Glycine max GLYMA_11G208000 (Uncharacterized protein)

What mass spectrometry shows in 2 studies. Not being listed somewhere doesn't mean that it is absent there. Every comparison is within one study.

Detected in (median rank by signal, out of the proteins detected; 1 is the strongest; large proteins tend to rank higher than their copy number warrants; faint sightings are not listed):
- leaf  #1100 of 7200 (1 study)

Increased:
- flooding (2 days) vs non-flooded, in wild type — roots including hypocotyl of 4-day-old soybean seedlings, cultivar Enrei — 1.8x (n=3)
- flooding (2 days) vs non-flooded, in mutant line — roots including hypocotyl of 4-day-old soybean seedlings, flooding-tolerant mutant line — 2.1x (n=3)